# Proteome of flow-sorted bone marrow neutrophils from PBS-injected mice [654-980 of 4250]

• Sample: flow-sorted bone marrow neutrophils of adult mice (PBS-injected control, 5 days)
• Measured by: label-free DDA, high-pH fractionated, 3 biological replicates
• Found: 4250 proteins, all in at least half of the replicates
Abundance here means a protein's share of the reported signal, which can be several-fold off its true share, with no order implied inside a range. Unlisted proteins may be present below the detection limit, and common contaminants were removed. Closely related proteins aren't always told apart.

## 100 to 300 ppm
gene,protein_name
Aars1,"Alanine--tRNA ligase, cytoplasmic"
Acaa2,"3-ketoacyl-CoA thiolase, mitochondrial"
Acadl,"Long-chain specific acyl-CoA dehydrogenase, mitochondrial"
Acap2,"Arf-GAP with coiled-coil, ANK repeat and PH domain-containing protein 2"
Actr1a,Alpha-centractin
Adam8,Disintegrin and metalloproteinase domain-containing protein 8
Adprh,ADP-ribosylhydrolase ARH1
Adsl,Adenylosuccinate lyase
Ahsa1,Activator of 90 kDa heat shock protein ATPase homolog 1
Akap13,A-kinase anchor protein 13
Aldh16a1,Aldehyde dehydrogenase family 16 member A1
Alyref,THO complex subunit 4
Ap1g1,AP-1 complex subunit gamma-1
Ap2a1,AP-2 complex subunit alpha-1
Ap3b1,AP-3 complex subunit beta-1
Ap3d1,AP-3 complex subunit delta-1
Api5,Apoptosis inhibitor 5
Arap1,"Arf-GAP with Rho-GAP domain, ANK repeat and PH domain-containing protein 1"
Arf1/Arf3,ADP-ribosylation factor 1
Arfgef1,Brefeldin A-inhibited guanine nucleotide-exchange protein 1
Arrb1,Beta-arrestin-1
Arsb,Arylsulfatase B
Asl,Argininosuccinate lyase
Atg3,Ubiquitin-like-conjugating enzyme ATG3
Atl3,Atlastin-3
Atp11b,Phospholipid-transporting ATPase IF
Atp1a3,Sodium/potassium-transporting ATPase subunit alpha-3
Atp1b3,Sodium/potassium-transporting ATPase subunit beta-3
Atp5f1c,"ATP synthase F(1) complex subunit gamma, mitochondrial"
Atp6v0d1,V-type proton ATPase subunit d 1
Atp6v1c1,V-type proton ATPase subunit C 1
Atp6v1e1,V-type proton ATPase subunit E 1
Atp8b4,Phospholipid-transporting ATPase
B4galnt1,"Beta-1,4 N-acetylgalactosaminyltransferase 1"
Bcap31,B-cell receptor-associated protein 31
Bclaf1,Bcl-2-associated transcription factor 1
Blmh,Bleomycin hydrolase
Blvra,Biliverdin reductase A
Bmx,Cytoplasmic tyrosine-protein kinase BMX
C5ar1,C5a anaphylatoxin chemotactic receptor 1
Cab39,Calcium-binding protein 39
Cacybp,Calcyclin-binding protein
Calu,Calumenin
Capns1,Calpain small subunit 1
Card9,Caspase recruitment domain-containing protein 9
Cbx5,Chromobox protein homolog 5
Cd44,CD44 antigen
Cd63,CD63 antigen
Cd9,CD9 antigen
Cdk2,Cyclin-dependent kinase 2
Ceacam1,Cell adhesion molecule CEACAM1
Ckap5,Cytoskeleton-associated protein 5
Clec12a,C-type lectin domain family 12 member A
Clint1,Clathrin interactor 1
Cmtr1,Cap-specific mRNA (nucleoside-2'-O-)-methyltransferase 1
Cnot1,CCR4-NOT transcription complex subunit 1
Cope,Coatomer subunit epsilon
Copg1,Coatomer subunit gamma-1
Cox4i1,"Cytochrome c oxidase subunit 4 isoform 1, mitochondrial"
Cse1l,Exportin-2
Csk,Tyrosine-protein kinase CSK
Csrp1,Cysteine and glycine-rich protein 1
Ctsd,Cathepsin D
Cyb5r4,Cytochrome b5 reductase 4
Dcps,m7GpppX diphosphatase
Dctn2,Dynactin subunit 2
Ddost,Dolichyl-diphosphooligosaccharide--protein glycosyltransferase 48 kDa subunit
Ddx1,ATP-dependent RNA helicase DDX1
Ddx17,Probable ATP-dependent RNA helicase DDX17
Def6,Differentially expressed in FDCP 6
Dera,Deoxyribose-phosphate aldolase
Dhfr,Dihydrofolate reductase
Dhrs1,Dehydrogenase/reductase SDR family member 1
Dnajb11,DnaJ homolog subfamily B member 11
Dnajc8,DnaJ homolog subfamily C member 8
Dock5,Dedicator of cytokinesis protein 5
Eif2s2,Eukaryotic translation initiation factor 2 subunit 2
Eif3c,Eukaryotic translation initiation factor 3 subunit C
Eif3d,Eukaryotic translation initiation factor 3 subunit D
Eif3f,Eukaryotic translation initiation factor 3 subunit F
Eif3g,Eukaryotic translation initiation factor 3 subunit G
Eif3i,Eukaryotic translation initiation factor 3 subunit I
Eif4b,Eukaryotic translation initiation factor 4B
Eif4e,Eukaryotic translation initiation factor 4E
Eif4h,Eukaryotic translation initiation factor 4H
Eif5,Eukaryotic translation initiation factor 5
Emb,Embigin
Ermp1,Endoplasmic reticulum metallopeptidase 1
Erp44,Endoplasmic reticulum resident protein 44
Esyt2,Extended synaptotagmin-2
Etfa,"Electron transfer flavoprotein subunit alpha, mitochondrial"
Etfb,Electron transfer flavoprotein subunit beta
Evi2b,Protein EVI2B
Exoc8,Exocyst complex component 8
Farsb,Phenylalanine--tRNA ligase beta subunit
Fdps,Farnesyl pyrophosphate synthase
Fen1,Flap endonuclease 1
Fes,Tyrosine-protein kinase Fes/Fps
Fgd3,"FYVE, RhoGEF and PH domain-containing protein 3"
Fkbp4,Peptidyl-prolyl cis-trans isomerase FKBP4
Fkbp5,Peptidyl-prolyl cis-trans isomerase FKBP5
Flnb,Filamin-B
Fmo5,Flavin-containing monooxygenase 5
Fnbp1,Formin-binding protein 1
Fpr2,Formyl peptide receptor 2
Galns,N-acetylgalactosamine-6-sulfatase
Gapvd1,GTPase-activating protein and VPS9 domain-containing protein 1
Gars1,Glycine--tRNA ligase
Gfpt1,Glutamine--fructose-6-phosphate aminotransferase [isomerizing] 1
Glg1,Golgi apparatus protein 1
Glipr2,Golgi-associated plant pathogenesis-related protein 1
Glrx3,Glutaredoxin-3
Glyr1,Cytokine-like nuclear factor N-PAC
Gna13,Guanine nucleotide-binding protein subunit alpha-13
Gnai3,Guanine nucleotide-binding protein G(i) subunit alpha-3
Golim4,Golgi integral membrane protein 4
Got1,"Aspartate aminotransferase, cytoplasmic"
Gpc1,Glypican-1
Grk6,G protein-coupled receptor kinase 6
Gspt1,Eukaryotic peptide chain release factor GTP-binding subunit ERF3A
Gsto1,Glutathione S-transferase omega-1
Gtpbp1,GTP-binding protein 1
Gusb,Beta-glucuronidase
Hadha,"Trifunctional enzyme subunit alpha, mitochondrial"
Hadhb,"Trifunctional enzyme subunit beta, mitochondrial"
Hars1,"Histidine--tRNA ligase, cytoplasmic"
Hcfc1,Host cell factor 1
Hdac1,Histone deacetylase 1
Hdgf,Hepatoma-derived growth factor
Hdlbp,Vigilin
Hnrnpll,Heterogeneous nuclear ribonucleoprotein L-like
Hspa9,"Stress-70 protein, mitochondrial"
Iars1,"Isoleucine--tRNA ligase, cytoplasmic"
Ilf3,Interleukin enhancer-binding factor 3
Immt,MICOS complex subunit Mic60
Impa2,Inositol monophosphatase 2
Ipo7,Importin-7
Itih5,Inter-alpha-trypsin inhibitor heavy chain H5
Kcnab2,Voltage-gated potassium channel subunit beta-2
Lars1,"Leucine--tRNA ligase, cytoplasmic"
Lcp2,Lymphocyte cytosolic protein 2
Ldhb,L-lactate dehydrogenase B chain
Lman2,Vesicular integral-membrane protein VIP36
Lrrc59,Leucine-rich repeat-containing protein 59
Lrrfip1,Leucine-rich repeat flightless-interacting protein 1
Lrrk2,Leucine-rich repeat serine/threonine-protein kinase 2
Ltb4r,Leukotriene B4 receptor 1
Man2a1,Alpha-mannosidase 2
Map4,Microtubule-associated protein 4
Mapk13,Mitogen-activated protein kinase 13
Mapkapk3,MAP kinase-activated protein kinase 3
Mark2,Serine/threonine-protein kinase MARK2
Mboat7,Membrane-bound acylglycerophosphatidylinositol O-acyltransferase MBOAT7
Mcm2,DNA replication licensing factor MCM2
Mmp25,Matrix metalloproteinase-25
Mob1a,MOB kinase activator 1A
Mtco2,Cytochrome c oxidase subunit 2
Mthfd1l,"Monofunctional C1-tetrahydrofolate synthase, mitochondrial"
Mtrex,Exosome RNA helicase MTR4
Mvp,Major vault protein
Myo5a,Unconventional myosin-Va
Myo9b,Unconventional myosin-IXb
Naa15,"N-alpha-acetyltransferase 15, NatA auxiliary subunit"
Nans,N-acetylneuraminate-9-phosphate synthase
Nap1l1,Nucleosome assembly protein 1-like 1
Ncapd2,Condensin complex subunit 1
Nck1,SH2/SH3 adapter protein Nck1
Nhsl2,NHS-like protein 2
Nmt1,Glycylpeptide N-tetradecanoyltransferase 1
Nop56,Nucleolar protein 56
Nrdc,Nardilysin
Nsf,Vesicle-fusing ATPase
Nsfl1c,NSFL1 cofactor p47
Nudc,Nuclear migration protein nudC
Nup205,Nucleoporin 205
Nup85,Nuclear pore complex protein Nup85
Nup93,Nuclear pore complex protein Nup93
Oas3,2'-5'-oligoadenylate synthase 3
Ogdh,2-oxoglutarate dehydrogenase complex component E1
Ola1,Obg-like ATPase 1
Paics,Bifunctional phosphoribosylaminoimidazole carboxylase/phosphoribosylaminoimidazole succinocarboxamide synthetase
Palm,Paralemmin-1
Pcbp2,Poly(rC)-binding protein 2
Pcna,Proliferating cell nuclear antigen
Pcyox1,Prenylcysteine oxidase 1
Pdcd10,Programmed cell death protein 10
Pdlim2,PDZ and LIM domain protein 2
Pds5b,Sister chromatid cohesion protein PDS5 homolog B
Pfas,Phosphoribosylformylglycinamidine synthase
Pfkl,"ATP-dependent 6-phosphofructokinase, liver type"
Pfkp,"ATP-dependent 6-phosphofructokinase, platelet type"
Phb1,Prohibitin 1
Phb2,Prohibitin-2
Pilra,Paired immunoglobulin-like type 2 receptor alpha
Pirb,Paired immunoglobulin-like receptor B
Plek,Pleckstrin
Plekho2,Pleckstrin homology domain-containing family O member 2
Ppid,Peptidyl-prolyl cis-trans isomerase D
Ppp1cb,Serine/threonine-protein phosphatase PP1-beta catalytic subunit
Ppp2cb,Serine/threonine-protein phosphatase 2A catalytic subunit beta isoform
Ppp2r2a,Serine/threonine-protein phosphatase 2A 55 kDa regulatory subunit B alpha isoform
Ppp2r5a,Serine/threonine-protein phosphatase 2A 56 kDa regulatory subunit alpha isoform
Ppp3r1,Calcineurin subunit B type 1
Ppp6r1,Serine/threonine-protein phosphatase 6 regulatory subunit 1
Prdx2,Peroxiredoxin-2
Prkag1,5'-AMP-activated protein kinase subunit gamma-1
Prkcb,Protein kinase C beta type
Prkcsh,Glucosidase 2 subunit beta
Prmt1,Protein arginine N-methyltransferase 1
Prpf19,Pre-mRNA-processing factor 19
Psmc3,26S proteasome regulatory subunit 6A
Psmd5,26S proteasome non-ATPase regulatory subunit 5
Psme2,Proteasome activator complex subunit 2
Ptbp1,Polypyrimidine tract-binding protein 1
Ptgs1,Prostaglandin G/H synthase 1
Ptpa,Serine/threonine-protein phosphatase 2A activator
Ptpn1,Tyrosine-protein phosphatase non-receptor type 1
Ptpn11,Tyrosine-protein phosphatase non-receptor type 11
Ptpre,Receptor-type tyrosine-protein phosphatase epsilon
Rab10,Ras-related protein Rab-10
Rab1a,Ras-related protein Rab-1A
Rab8b,Ras-related protein Rab-8B
Rac1/Rac3,Ras-related C3 botulinum toxin substrate 1
Rad21,Double-strand-break repair protein rad21 homolog
Raly,RNA-binding protein Raly
Rap2c,Ras-related protein Rap-2c
Rassf2,Ras association domain-containing protein 2
Rbm14,RNA-binding protein 14
Rbm25,RNA-binding protein 25
Rbm39,RNA-binding protein 39
Rdh12,Retinol dehydrogenase 12
Rdx,Radixin
Rgs14,Regulator of G-protein signaling 14
Ripor2,Rho family-interacting cell polarization regulator 2
Rpia,Ribose-5-phosphate isomerase
Rpl10/Rpl10l,Large ribosomal subunit protein uL16
Rpl15,Large ribosomal subunit protein eL15
Rpl17,Large ribosomal subunit protein uL22
Rpl23,Large ribosomal subunit protein uL14
Rpl26,Large ribosomal subunit protein uL24
Rpl27a,Large ribosomal subunit protein uL15
Rpl28,Large ribosomal subunit protein eL28
Rpl31,Large ribosomal subunit protein eL31
Rpl35a,Large ribosomal subunit protein eL33
Rpl7,Large ribosomal subunit protein uL30
Rps17,Small ribosomal subunit protein eS17
Rps23,Small ribosomal subunit protein uS12
Rps5,Small ribosomal subunit protein uS7
Rps6ka2,Ribosomal protein S6 kinase alpha-2
Rps6ka3,Ribosomal protein S6 kinase alpha-3
Rps8,Small ribosomal subunit protein eS8
Rpsa,Small ribosomal subunit protein uS2
Rsu1,Ras suppressor protein 1
Rtcb,RNA-splicing ligase RtcB homolog
Rtn4,Reticulon-4
S100a11,Protein S100-A11
S100a8,Protein S100-A8
Sae1,SUMO-activating enzyme subunit 1
Samd9l,Sterile alpha motif domain-containing protein 9-like
Sash3,SAM and SH3 domain-containing protein 3
Sec22b,Vesicle-trafficking protein SEC22b
Sec31a,Protein transport protein Sec31A
Sec61a1,Protein transport protein Sec61 subunit alpha isoform 1
Selenbp1/Selenbp2,Methanethiol oxidase
Sema4a,Semaphorin-4A
Septin5,Septin-5
Septin7,Septin-7
Sh3bp1,SH3 domain-binding protein 1
Sh3kbp1,SH3 domain-containing kinase-binding protein 1
Sipa1,Signal-induced proliferation-associated protein 1
Slc16a3,Monocarboxylate transporter 4
Slc25a11,Mitochondrial 2-oxoglutarate/malate carrier protein
Slc25a12,"Electrogenic aspartate/glutamate antiporter SLC25A12, mitochondrial"
Slc25a24,Mitochondrial adenyl nucleotide antiporter SLC25A24
Slc27a4,Long-chain fatty acid transport protein 4
Slc28a2,Sodium/nucleoside cotransporter 2
Smarca4,SWI/SNF-related matrix-associated actin-dependent regulator of chromatin subfamily A member 4
Smchd1,Structural maintenance of chromosomes flexible hinge domain-containing protein 1
Snrpd2,Small nuclear ribonucleoprotein Sm D2
Snx1,Sorting nexin-1
Snx18,Sorting nexin-18
Snx2,Sorting nexin-2
Spn,Leukosialin
Sri,Sorcin
Srrt,Serrate RNA effector molecule homolog
Srsf6,Serine/arginine-rich splicing factor 6
Stag2,Cohesin subunit SA-2
Stat5b,Signal transducer and activator of transcription 5B
Stfa1,Stefin-1
Stfa2,Stefin-2
Stk26,Serine/threonine-protein kinase 26
Stk38,Serine/threonine-protein kinase 38
Strap,Serine-threonine kinase receptor-associated protein
Strn,Striatin
Stx11,Syntaxin-11
Stxbp5,Syntaxin-binding protein 5
Sugt1,Protein SGT1 homolog
Sumo2,Small ubiquitin-related modifier 2
Supt16h,FACT complex subunit SPT16
Supt5h,Transcription elongation factor SPT5
Tap2,Antigen peptide transporter 2
Tars1,"Threonine--tRNA ligase 1, cytoplasmic"
Tbcb,Tubulin-folding cofactor B
Tgfbi,Transforming growth factor-beta-induced protein ig-h3
Tmod3,Tropomodulin-3
Tmx4,Thioredoxin-related transmembrane protein 4
Tnfaip8l2,Tumor necrosis factor alpha-induced protein 8-like protein 2
Tnpo1,Transportin-1
Tom1,Target of Myb1 membrane trafficking protein
Tra2b,Transformer-2 protein homolog beta
Tufm,"Elongation factor Tu, mitochondrial"
Txnl1,Thioredoxin-like protein 1
Txnrd1,"Thioredoxin reductase 1, cytoplasmic"
U2af2,Splicing factor U2AF 65 kDa subunit
Ube2l3,Ubiquitin-conjugating enzyme E2 L3
Ugdh,UDP-glucose 6-dehydrogenase
Unc13d,Protein unc-13 homolog D
Upf1,Regulator of nonsense transcripts 1
Usp14,Ubiquitin carboxyl-terminal hydrolase 14
Usp15,Ubiquitin carboxyl-terminal hydrolase 15
Usp4,Ubiquitin carboxyl-terminal hydrolase 4
Vapa,Vesicle-associated membrane protein-associated protein A
Vps26b,Vacuolar protein sorting-associated protein 26B
Vps4b,Vacuolar protein sorting-associated protein 4B
Was,Actin nucleation-promoting factor WAS
Ybx1,Y-box-binding protein 1
Zyx,Zyxin